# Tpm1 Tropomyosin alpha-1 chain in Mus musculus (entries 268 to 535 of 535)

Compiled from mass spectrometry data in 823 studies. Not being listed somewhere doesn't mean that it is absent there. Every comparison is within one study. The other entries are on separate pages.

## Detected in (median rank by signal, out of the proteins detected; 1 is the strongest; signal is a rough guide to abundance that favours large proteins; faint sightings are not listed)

MH22a cells: #1700 of 6300 (1 study)
full-grown oocytes: #1300 of 3800 (2 studies, 750 to 1900)
synovial fluid: #970 of 2000 (1 study)
hepatocellular carcinoma tumor: #730 of 1100 (1 study)
cornea: #740 of 1100 (1 study)
cortical cultures (Mus musculus with Human alphaherpesvirus 1): #1400 of 4100 (1 study)
Hoxb8-derived macrophages: #1600 of 5100 (2 studies, 1400 to 1800)
medial prefrontal cortex: #1200 of 2400 (1 study)
induced regulatory T cells: #1500 of 3800 (1 study)
preosteoclasts: #1800 of 5600 (1 study)
colon epithelium (Mus musculus with Citrobacter rodentium): #2000 of 6300 (1 study)
blastocyst: #1700 of 4400 (3 studies, 220 to 3400)
neocortex: #1800 of 5100 (1 study)
oocytes: #1200 of 2000 (5 studies, 480 to 2700)
kidney (Mus musculus with Mouse kidney parvovirus): #1200 of 2100 (1 study)
embryo: #2000 of 5400 (2 studies, 1200 to 2800)
saliva: #1400 of 2700 (1 study)
neural retina: #2200 of 6200 (2 studies, 2000 to 2300)
lens: #1500 of 3100 (2 studies, 1100 to 2000)
morula: #1800 of 4300 (2 studies, 200 to 3400)
late 2-cell embryo: #2000 of 5200 (2 studies, 1200 to 2900)
late 1-cell embryo: #2100 of 5200 (2 studies, 1100 to 3000)
B cells: #2200 of 6000 (3 studies, 1400 to 4200)
CGR8 cells: #2200 of 6000 (1 study)
gastruloids: #2100 of 5000 (1 study)
MII oocytes: #2200 of 5200 (2 studies, 1500 to 2900)
urine: #1400 of 2000 (1 study)
CD4+ T cells: #2600 of 7100 (6 studies, 140 to 4500)
Ba/F3 cells: #2300 of 5300 (2 studies, 1100 to 3400)
liver endothelial cells: #2000 of 4100 (1 study)
bone marrow-derived dendritic cells: #1700 of 2900 (2 studies, 1600 to 1800)
cortical GFP-negative cells: #2000 of 3900 (2 studies, 1800 to 2300)
activated CD4+ T cells: #2200 of 4600 (2 studies, 2200 to 2300)
spermatogonia: #2900 of 7300 (1 study)
bone marrow-derived dendritic cells (Mus musculus with Murine coronavirus): #1700 of 2600 (1 study)
bone marrow inflammatory monocytes: #2900 of 6700 (1 study)
Hoxb8 progenitor cells: #2500 of 4800 (1 study)
inhibitory forebrain neurons: #2400 of 3800 (1 study)
bone marrow pro/pre-B cells: #2600 of 4200 (1 study)
marginal zone B cells: #2900 of 4900 (1 study)
splenic marginal zone B cells: #2900 of 4900 (1 study)
preMegE bone marrow progenitors: #2800 of 4200 (1 study)
cytotoxic T cells: #4000 of 6600 (3 studies, 1700 to 4700)
lymph node T cells: #4200 of 7000 (1 study)
primary neurons: #4900 of 9200 (1 study)
spermatocytes: #4400 of 7000 (1 study)

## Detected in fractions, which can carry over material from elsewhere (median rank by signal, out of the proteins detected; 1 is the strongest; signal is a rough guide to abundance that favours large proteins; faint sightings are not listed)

skeletal muscle, insoluble fraction: #2 of 1800 (1 study)
heart left ventricle, soluble fraction: #6 of 3800 (1 study)
skeletal muscle, myofibrillar fraction: #5 of 1100 (1 study)
lung, nuclear extract: #14 of 7400 (1 study)
triceps brachii muscle, myofibrillar fraction: #4 of 460 (1 study)
C2C12 myotubes, culture medium: #12 of 1200 (1 study)
triceps brachii muscle, soluble fraction: #11 of 720 (1 study)
skeletal muscle, cytosol: #17 of 1500 (1 study)
C2C12 cells, nucleus: #38 of 5800 (1 study)
heart, amyloid fibrils: #10 of 310 (1 study)
astrocytes, culture medium: #34 of 3400 (1 study)
MC38 cells, culture medium: #27 of 1800 (1 study)
iKras PDAC cells, OOPS organic phase: #36 of 2600 (1 study)
brain, RNA-bound proteins (XRNAX): #19 of 670 (1 study)
skeletal muscle, soluble fraction: #43 of 3100 (1 study)
E0771 LM2 cells, plasma membrane: #50 of 3300 (1 study)
embryonic fibroblasts, membranes: #60 of 3700 (1 study)
embryonic fibroblasts, culture medium: #48 of 2200 (2 studies, 37 to 60)
kidney, nuclear extract: #91 of 7200 (1 study)
embryonic fibroblasts, cytoplasm: #48 of 2000 (1 study)
MC3T3-E1 cells, matrix vesicles: #46 of 1600 (1 study)
dermal fibroblasts, culture medium: #26 of 510 (3 studies, 26 to 30)
bone marrow, cytoplasm: #100 of 7300 (1 study)
dental epithelium, nucleus: #55 of 2000 (1 study)
sciatic nerve, myelin: #39 of 1000 (1 study)
lung, insoluble fraction: #67 of 2000 (1 study)
embryonic stem cells, nuclear extract: #89 of 2700 (1 study)
SCLC cells, extracellular vesicles: #88 of 2300 (1 study)
lung, soluble fraction: #91 of 1900 (1 study)
hepatic stellate cells, membranes: #130 of 3900 (1 study)
Melan-a cells, culture medium: #63 of 850 (1 study)
bone marrow neutrophils, neutrophil extracellular traps (Mus musculus with SFTS virus): #140 of 4200 (1 study)
heart, membranes: #150 of 3800 (2 studies, 28 to 270)
primary myoblasts, cytoplasm: #150 of 3800 (1 study)
lung, extracellular vesicles: #130 of 2600 (1 study)
Tm1 cells, culture medium: #77 of 940 (1 study)
Renca cells, extracellular vesicles: #75 of 840 (1 study)
epiblast stem cells, chromatin: #170 of 4000 (1 study)
small intestinal epithelial cells, cytosol: #200 of 4900 (1 study)
3T3-J2 fibroblasts, culture medium: #98 of 1100 (1 study)
gonadal white adipocytes, culture medium: #250 of 6900 (1 study)
embryonic stem cells, cytosol: #180 of 3300 (1 study)
small intestinal epithelial cells, membranes: #260 of 6400 (1 study)
heart, mitochondria: #130 of 1300 (9 studies, middle half 61 to 200)
skeletal muscle, mitochondria: #74 of 340 (1 study)
hepatocytes, culture medium: #150 of 1400 (1 study)
brain and spinal cord, myelin: #280 of 4400 (1 study)
striatum, synaptosomes: #380 of 7800 (1 study)
C2C12 cells, cytoplasm: #380 of 6900 (1 study)
4T1 cells, extracellular vesicles: #150 of 1100 (1 study)
bone marrow, membranes: #430 of 8500 (1 study)
placenta, extracellular vesicles: #170 of 1200 (1 study)
GT1-7 cells, mitochondria: #300 of 3400 (1 study)
cerebral cortex, cytosol: #470 of 8200 (1 study)
tail tendon, soluble fraction: #280 of 2600 (1 study)
hepatic stellate cells, cytosol: #320 of 3100 (1 study)
liver, nuclear extract: #470 of 6500 (1 study)
pancreatic cancer cells, culture medium: #320 of 2800 (1 study)
bone marrow neutrophils, neutrophil extracellular traps: #430 of 4600 (1 study)
hippocampus, cytosol: #570 of 7800 (1 study)
skeletal muscle, integral membranes: #210 of 1100 (1 study)
GT1-7 cells, light organelle pellet: #390 of 3500 (1 study)
embryonic stem cells, mitotic chromosomes: #370 of 3100 (1 study)
brain, membranes: #320 of 2300 (2 studies, 300 to 340)
cerebral cortex, synaptosomes: #600 of 8100 (1 study)
liver, membranes: #400 of 3500 (1 study)
MC3T3-E1 osteoblasts, extracellular vesicles: #170 of 650 (1 study)
spinal cord, insoluble fraction: #420 of 3800 (1 study)
stem cells, chromatin: #480 of 4600 (1 study)
gastrocnemius muscle, soluble fraction: #490 of 4300 (1 study)
hippocampus, synaptosomes: #490 of 4000 (4 studies, 320 to 790)
heart, decellularized extracellular matrix: #400 of 2600 (1 study)
inferior colliculus, synaptosome-enriched P2 fraction: #600 of 4700 (1 study)
tail tendon, high salt/SDS extract: #300 of 1100 (1 study)
urinary bladder, integral membranes: #380 of 1800 (1 study)
hippocampus, soluble fraction: #350 of 1500 (1 study)
brain endothelial cells, extracellular vesicles: #680 of 4900 (1 study)
liver, cytoplasm: #800 of 6600 (1 study)
brain endothelial cells, culture medium: #450 of 2000 (1 study)
brain, mitochondria: #580 of 3100 (1 study)
adipocytes, extracellular vesicles: #440 of 1800 (1 study)
cancer-associated fibroblasts, culture medium: #610 of 3400 (1 study)
embryonic stem cells, nucleus: #740 of 4900 (2 studies, 180 to 1300)
early differentiated embryonic stem cells, chromatin: #700 of 4200 (1 study)
iKras PDAC cells, RNA-bound proteins (OOPS interface): #510 of 2200 (1 study)
mesothelial cells, cytosol: #710 of 4200 (1 study)
primary hepatocytes, culture medium: #710 of 2900 (1 study)
brown adipose tissue, mitochondria: #880 of 4300 (1 study)
MH-S cells, extracellular vesicles: #880 of 4300 (1 study)
cortical cultures, culture medium: #700 of 2500 (1 study)
cortical cultures, culture medium (Mus musculus with Human alphaherpesvirus 1): #730 of 2600 (1 study)
embryonic stem cells, chromatin: #1100 of 5700 (2 studies, 380 to 1800)
synaptosomes: #840 of 3000 (1 study)
liver, post-nuclear supernatant: #980 of 3800 (1 study)
cerebral cortex, synaptoneurosomes: #2200 of 8600 (1 study)

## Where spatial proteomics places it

actin cytoskeleton: kidney, liver, tibialis anterior muscle, E14TG2a cells
actin-binding proteins: cortical neurons, primary neurons

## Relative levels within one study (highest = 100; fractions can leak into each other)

mesangial cells 100, podocytes 20, glomerular endothelial cells 9
skeletal muscle 100, heart 38, lung 10, spleen 9, down to cerebellum 7
intestinal smooth muscle 100, intestinal crypt (Paneth cell-enriched) 13, intestinal villus 9
spleen 100, thymus 94, lung 83
skeletal muscle 100, muscle-tendon junction 55, tendon 14
cultured microglia 100, microglia 14, BV-2 cells 5
brain 100, kidney 91, liver 33
skeletal muscle 100, heart 33, large intestine 7, stomach 7, down to spleen 1
fractions of 4T1 cells: motile vesicles 100, blebbisomes 91, 2800 g pellet 60, large extracellular vesicles 58, down to small extracellular vesicles 5

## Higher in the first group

conditioned medium of lethally irradiated mouse 3T3-J2 fibroblast feeder cells; low-quality vs standard-quality feeder layer, medium at 16 h: 2.1-fold (n=3)
splenic CD23+ B cells from mice, purified and stimulated in vitro; TLR9 ligand added vs none, in wild-type B cells stimulated with anti-IgM and anti-CD40: 1.8-fold (n=4)
splenic CD23+ B cells from mice, purified and stimulated in vitro; TLR9 ligand added vs none, in Rock1 knockout B cells stimulated with anti-IgM and anti-CD40: 2-fold (n=4)
B cells purified from lymph nodes of adult C57BL/6 mice; anti-CD40 (40 h) vs naive: 3.2-fold (n=3)
B cells purified from lymph nodes of adult C57BL/6 mice; anti-IgM (40 h) vs naive: 3.1-fold (n=3)
B cells purified from lymph nodes of adult C57BL/6 mice; anti-IgM + anti-CD40 (40 h) vs naive: 2.5-fold (n=3)
B cells purified from lymph nodes of adult C57BL/6 mice; anti-IgM + anti-CD40 + IL-4 (40 h) vs naive: 2-fold (n=3)
B cells purified from lymph nodes of adult C57BL/6 mice; anti-IgM + IL-4 (40 h) vs naive: 1.6-fold (n=3)
brain of C57BL/6J mice; 4 weeks vs 1 week of age: 1.6-fold (n=9)
C2C12 mouse myoblast cultures; myotubes (72-96 h of differentiation) vs myoblasts (0-24 h of differentiation): 3-fold (n=2)
conditioned serum-free medium of differentiated C2C12 myotubes; insulin (10 nM, 6 h) vs untreated: 1.7-fold (n=5)
colon of adult C57BL/6 mice; DSS-induced colitis vs healthy control: 1.7-fold (n=2)
cortex of E15.5 mouse embryos; Yamanaka factor induction (i4F-NES) vs control: 1.8-fold (n=4)
mouse embryonic stem cells (E14TG2a) differentiated towards epiblast-like cells; 72 h of epiblast-like cell induction vs untreated: 11-fold (n=4)
mouse E14Tg2a embryonic stem cells; serum/LIF steady state vs 2iL ground state: 15-fold (n=3)
mouse E14Tg2a embryonic stem cells; 2iL to serum/LIF for 7 days vs 2iL: 6.7-fold (n=3)
mouse E14Tg2a embryonic stem cells; PD0325901 only (CHIR99021 withdrawn) for 3 days vs 2iL: 2.2-fold (n=3)
female 1.8 XX mouse embryonic stem cells; XO vs XX wild type: 1.8-fold (n=6)
femoral diaphysis of C57BL/6J mice flown on the International Space Station; microgravity vs artificial 1 g, both during spaceflight: 3.7-fold (n=5)
conditioned medium (secretome) of cultured wild-type mouse hepatocytes; TGFB1 vs untreated, in wild-type hepatocytes: 1.5-fold (n=4)
kidney of adult mice; unilateral ureteral obstruction vs sham operation: 4.1-fold (n=5)
kidney of mice with hepatocyte-specific Uox deletion and control mice; liver-specific Uox knockout vs control: 1.5-fold (n=6)
whole lenses of postnatal day 30 C57BL/6J mice vs whole lenses of postnatal day 1 C57BL/6J mice; postnatal day 30 vs postnatal day 1, wild type: 1.5-fold (n=3)
liver of C57BL/6N-background mice; Apc/Smad4 intestinal cancer cachexia vs wild-type littermates, males: 1.3-fold (n=2)
liver of male C57BL/6 mice; CCl4 vs olive oil control: 1.8-fold (n=3)
livers of adult female mice after 24 h fasting; hepatocyte Tsc1 knockout with RagA GTP vs wild type: 2-fold (n=4)
liver of Ldlr-deficient mice; high-fat diet vs regular chow diet, 6 months: 2-fold (n=6)
liver of mice; liver-specific Lonp1 knockout vs wild type: 1.6-fold (n=3)
cytoplasmic fraction of livers from 3-month-old C57BL/6 mice; hepatocyte-specific Atg7 knockout vs control: 2.2-fold
cytoplasmic fraction of livers from 3-month-old C57BL/6 mice; hepatocyte Atg7 knockout with p62 S351A vs control: 1.8-fold
mouse lung tumor-derived cells expressing Eml4-Alk variant 1; lorlatinib vs DMSO: 3.2-fold (n=4)
cultured primary mouse mast cells; IgE and IL-33 vs untreated: 1.7-fold (n=4)
mouse MH22a hepatoma cells; tirapazamine-resistant subline (kept in 5 µM tirapazamine) vs parental line: 1.5-fold (n=3)
mouse NIH-3T3 fibroblasts; valinomycin vs vehicle: 1.5-fold (n=3)
oocytes isolated from mouse ovaries; postnatal day 15 vs day 10: 2-fold (n=6)
primary myoblasts isolated from mouse gastrocnemius muscle and expanded in culture; ERK inhibitor (24 h) vs DMSO: 3.3-fold (n=3)
testis of six-week-old male C57 mice; NHWD870 (4 mg/kg, 3 weeks) vs untreated: 1.6-fold (n=3)

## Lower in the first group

3T3-L1 adipocytes differentiated in culture; Lactobacillus reuteri lysate vs untreated, day 8 of differentiation: 1.5-fold (n=4)
splenic follicular B cells from mice, sorted and activated in culture with anti-IgM and IL-4 for 24 h; Myc knockout vs control: 2-fold (n=3)
adipocyte-derived extracellular vesicles from epididymal white adipose tissue of male C57BL/6J mice, isolated by size-exclusion chromatography; obese vs lean mice, SEC-isolated AdEVs: 2.8-fold (n=4)
aorta arch of adult male Ldlr-/- mice; high-fat diet vs normal chow diet: 1.7-fold (n=5)
aorta of Ldlr-deficient mice; high-fat diet vs regular chow diet, 6 months: 2.4-fold (n=4)
whole aorta of Srf-floxed mice treated with tamoxifen; smooth muscle Srf knockout vs Cre-negative control: 1.8-fold (n=6)
primary B cells from mouse lymph nodes, activated in culture; LPS + IL-4 stimulation vs naive: 3.4-fold (n=3)
CD19+ B cells sorted from lymph nodes of adult C57BL/6 mice; LPS and IL-4 (24 h) vs naive: 13-fold (n=3)
bronchoalveolar lavage fluid of mice; LPS (48 h) vs unchallenged, wild type mice: 3.6-fold
bronchoalveolar lavage fluid of mice; LPS (48 h) vs unchallenged, mannose receptor knockout mice: 6.1-fold
CD8+ T cells from wild-type mice; CD3/CD28 stimulation for 48 h vs not stimulated, Foxk1 knockout: 2.1-fold (n=4)
decellularized extracellular matrix of colon from mice; DSS colitis day 10 vs healthy: 2.4-fold (n=5)
decellularized extracellular matrix of colon from mice; DSS colitis day 80 vs healthy: 4.6-fold (n=5)
astrocytes cultured from postnatal cerebral cortex of C57BL/6J mice; EGF + bFGF vs bFGF alone (10-day culture): 1.7-fold (n=4)
muscle stem cells from geriatric mice, cultured for 72 h vs muscle stem cells from young mice, cultured for 72 h; geriatric vs young, both with control GFP adenovirus: 2.4-fold (n=3)
conditioned Opti-MEM medium (secretome) of doxycycline-induced Cas9 mouse embryonic fibroblasts; Dmxl1 and Dmxl2 double knockout vs control sgRNA: 8.3-fold (n=5)
gastrocnemius muscle of adult male mice; COX10 knockout vs wild type: 3.2-fold (n=3)
mouse embryonic stem cell-derived gastruloids; 48 h vs 0 h: 7.2-fold (n=3)
mouse embryonic stem cell-derived gastruloids; 72 h vs 0 h: 8-fold (n=3)
mouse embryonic stem cell-derived gastruloids; 96 h vs 0 h: 6.1-fold (n=3)
mouse embryonic stem cell-derived gastruloids; 120 h vs 0 h: 5.9-fold (n=3)
hearts of 26-day-old Bud23 fl/fl mice; Bud23 knockout (Mck-Cre) vs Cre-negative littermate control: 1.5-fold (n=3)
ultrapure mitochondria isolated from hearts of 17-week-old mice; Ssbp1 knockout vs control: 4.1-fold (n=5)
heart tissue of mice; heterozygous Chchd10 mutant knock-in vs wild type: 1.5-fold (n=4)
heart of young mice; cardiac-specific Cox10 knockout vs wild type: 1.6-fold (n=5)
RNA-crosslinked protein interface fraction (OOPS) of mouse iKras pancreatic ductal adenocarcinoma cells; Kras G12D induction (doxycycline 24 h) vs uninduced: 1.9-fold (n=6)
Lin-negative leukemia stem cells sorted from spleens of leukemic mice; Slc6a6 (TauT) knockout vs wild type: 1.5-fold (n=5)
peptidisc membrane protein library from liver of mice; high-fat diet with ethanol in drinking water vs untreated: 2.7-fold (n=3)
matrix vesicles isolated from extracellular matrix of MC3T3-E1 mouse osteoblast cultures; day 21 vs day 7 of osteogenic differentiation: 1.3-fold (n=3)
mouse embryonic fibroblast (MEF) cells; osmotic stress (sucrose 450 mosm/L, 24 h) vs control medium, both mock transfected: 2.5-fold (n=5)
mouse embryonic fibroblast (MEF) cells; osmotic stress (sucrose 450 mosm/L, 24 h) vs control medium, both Bpgm knockdown: 2.7-fold (n=5)
oocyte-like cells (mini-oocytes) induced in culture from mouse embryonic stem cells vs fully grown oocytes collected from ovaries of mice; 4F mini-oocytes (day 21) vs in vivo fully grown oocytes: 1.6-fold (n=3)
neocortex lysate of CD-1 mice; E15.5 vs E14: 2-fold (n=3)
NIH3T3 mouse fibroblast stable clones expressing human Erk1; Erk1 R84H vs wild-type Erk1, day 3: 1.9-fold (n=3)
primary hepatocytes isolated from liver of adult male C57BL/6NTac mice and 2D-cultured vs liver of adult male C57BL/6NTac mice; 24 h 2D culture of primary hepatocytes vs whole liver: 1.9-fold (n=8)
sorted male germ cells from mouse testis; zygotene vs leptotene spermatocytes: 1.5-fold (n=3)
sorted male germ cells from mouse testis; early pachytene vs zygotene spermatocytes: 2.2-fold (n=3)
striatum of mice; R6/2 vs non-carrier, both with astrocyte-targeted ZFP: quantified only in Astrocyte ZFP wild-type striatum (n=3)
superior mesenteric artery of 14-week-old mice; smooth muscle-specific LRP1 knockout vs wild type: 2.8-fold (n=4)

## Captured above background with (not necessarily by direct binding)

streptavidin pull-downs of V5-FZD4-BioID from mouse bEnd.3 brain endothelial cells vs streptavidin pull-downs of GFP-BioID from mouse bEnd.3 brain endothelial cells; FZD4-BioID pull-down vs GFP-BioID pull-down: quantified only in FZD4 bait (n=2)
anti-GFP pull-downs from mouse CAD cells; GFP-Eps8 pull-down vs GFP alone, both untreated: quantified only in Eps8 untreated (n=5)
anti-GFP pull-downs from mouse CAD cells; GFP-Eps8 pull-down vs GFP alone, both treated with 50 µM CK-666 for 1 h: quantified only in Eps8 CK-666 (n=5)
GFP-trap pull-downs from mouse CAD cells; GFP-Eps8-deltaCAP pull-down vs GFP alone, both DMSO: quantified only in Eps8-dCAP DMSO (n=4)
co-immunoprecipitates from cultured mouse hippocampal neurons (DIV 20); alpha-adducin pull-down vs control IgG: quantified only in adducin bait (n=2)
anti-HDAC6 pull-downs from mouse fibroblast cells; HDAC6 pull-down in wild-type vs HDAC6 knockout cells, both treated with cytochalasin D: 91-fold (n=3)
anti-HDAC6 pull-downs from mouse fibroblast cells; HDAC6 pull-down in wild-type vs HDAC6 knockout cells, both unstressed: 2.9-fold (n=3)

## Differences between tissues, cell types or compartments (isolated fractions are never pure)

extracellular vesicles from mouse 4T1 breast cancer cells; MoVes vs small EVs: 21-fold higher (n=3)
Mus musculus; brain capillary fraction vs whole brain lysate: 6.1-fold higher (n=4)
Mus musculus; isolated brain endothelial cells vs full brain tissue: 2.3-fold higher (n=4)
Mus musculus synaptic membranes; cerebellum vs hippocampus, males: 3.1-fold higher (n=4)
Mus musculus; cerebellum vs frontal cortex: 1.5-fold lower (n=8)
Mus musculus; heart vs skeletal muscle: 2.5-fold lower (n=4)
laser-capture microdissected regions of mouse small intestine; crypt region (Paneth cell-enriched) vs smooth muscle: 7.4-fold lower (n=3)
Mus musculus nuclear extract; kidney vs liver, ZT4: 4.8-fold higher (n=3)
Mus musculus nuclear extract; kidney vs liver, ZT7: 2.9-fold higher (n=3)
Mus musculus; liver vs brain: 3.1-fold lower (n=2)
Mus musculus; lung vs kidney: quantified only in lung (n=3)
Mus musculus membranes; lung vs liver: 9.1-fold higher (n=3)
Mus musculus nuclear extract; lung vs liver, ZT7: 6.5-fold higher (n=3)
Mus musculus nuclear extract; lung vs liver, ZT10: 13-fold higher (n=3)
Mus musculus; mesangial cells vs endothelial cells: 11-fold higher (n=5)
Mus musculus; podocytes vs endothelial cells: 2.2-fold higher (n=5)
single skeletal muscle fibres from mice; fast-twitch vs slow-twitch fibres, wild type: 7.3-fold higher (n=4)
Mus musculus; epithelial cell-enriched fraction vs whole jejunum tissue: 12-fold lower (n=9)
soleus muscle of mice, dissected into parts; tendon vs central muscle: 7.2-fold lower (n=4)
soleus muscle of mice, dissected into parts; tendon vs muscle-tendon junction: 4-fold lower (n=4)

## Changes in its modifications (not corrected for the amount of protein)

K65 ubiquitylation (GlyGly on lysine) (P58771): tibialis anterior muscle of adult C57BL/6 mice electroporated with plasmid; MuRF1 overexpression vs empty vector control: 5.6-fold higher (n=4)
S174 phosphorylation (P58771): mouse 3T3-L1 adipocytes differentiated in culture; chronic insulin vs untreated, both insulin-stimulated: 1.7-fold higher (n=4)
S174 phosphorylation (P58771): mouse 3T3-L1 adipocytes differentiated in culture; dexamethasone vs untreated, both insulin-stimulated: 1.6-fold lower (n=4)
S174 phosphorylation (P58771): mouse 3T3-L1 adipocytes differentiated in culture; TNF vs untreated, both insulin-stimulated: 2.4-fold higher (n=4)
S174 phosphorylation (P58771): mouse 3T3-L1 adipocytes differentiated in culture; TNF vs untreated, both unstimulated: 2-fold higher (n=4)
S206 phosphorylation (P58771): mouse 3T3-L1 adipocytes differentiated in culture; TNF vs untreated, both insulin-stimulated: 4.9-fold higher (n=4)
S206 phosphorylation (P58771): mouse 3T3-L1 adipocytes differentiated in culture; TNF vs untreated, both unstimulated: 4.9-fold higher (n=4)
S215 phosphorylation (P58771): quiescent primary lung fibroblasts from mice, grown to confluence in culture; 32 °C vs 37 °C, both in 350 mOsm/l medium: 1.9-fold lower (n=2)
S252 phosphorylation (P58771): ULK1/ULK2 double knockout mouse embryonic fibroblasts; human ULK1 re-expression vs vector control, both starved in HBSS: 6.2-fold higher (n=5)
S87 phosphorylation (P58771): 3T3-L1 adipocytes differentiated in culture from fibroblasts; insulin stimulation vs no insulin, both untreated: 1.6-fold lower (n=4)
S87 phosphorylation (P58771): mouse 3T3-L1 adipocytes differentiated in culture; TNF vs untreated, both insulin-stimulated: 2.2-fold higher (n=4)
S87 phosphorylation (P58771): mouse 3T3-L1 adipocytes differentiated in culture; TNF vs untreated, both unstimulated: 1.9-fold higher (n=4)
Y162 phosphotyrosine (P58771): mouse NMuMG mammary epithelial cells stably expressing the indicated construct; Fgfr2 lacking exon 18 vs full-length Fgfr2: 2.1-fold lower (n=3)